**Carboxy-terminal processing protease (BT_4259), Bacteroides thetaiotaomicron**

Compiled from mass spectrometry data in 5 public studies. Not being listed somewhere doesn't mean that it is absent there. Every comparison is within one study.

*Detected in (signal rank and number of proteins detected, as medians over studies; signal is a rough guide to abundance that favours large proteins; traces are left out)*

- cultured cells — no. 710 of 1900 (4 studies, 590 to 760)
- cultured cells (Bacteroides thetaiotaomicron with Agathobacter rectalis) — no. 780 of 2000 (1 study)

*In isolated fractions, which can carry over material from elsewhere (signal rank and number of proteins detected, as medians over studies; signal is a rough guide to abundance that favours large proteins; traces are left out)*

- cultured cells, membranes — no. 220 of 3200 (1 study)